== Arabidopsis thaliana Uncharacterized protein At2g26210 (At2g26210) ==

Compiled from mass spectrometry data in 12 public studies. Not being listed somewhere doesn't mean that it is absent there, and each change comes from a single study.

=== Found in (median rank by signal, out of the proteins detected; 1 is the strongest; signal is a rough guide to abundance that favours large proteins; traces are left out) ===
  leaf  no. 1400 of 3000 (3 studies, 1400 to 1700)
  whole plant  no. 2500 of 7700 (2 studies, 1500 to 3400)
  leaf epidermis  no. 1700 of 3700 (1 study)
  dry seed  no. 1700 of 2800 (1 study)
  seedling  no. 2800 of 5700 (4 studies, 2300 to 3400)
  seed  no. 3500 of 7800 (1 study)

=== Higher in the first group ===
  Arabidopsis thaliana Col-0 plants | nitrogen starvation vs control with nitrogen | 2.2× (n=4)
  Arabidopsis thaliana plants | nitrogen starvation vs control with nitrogen, in atg5 knockout | 1.8× (n=4)
  Arabidopsis thaliana plants | nitrogen starvation vs control with nitrogen, in atg7 knockout | 1.5× (n=4)
  Arabidopsis thaliana plants | carbon starvation vs control with carbon, in atg8 nine-gene mutant | 1.6× (n=4)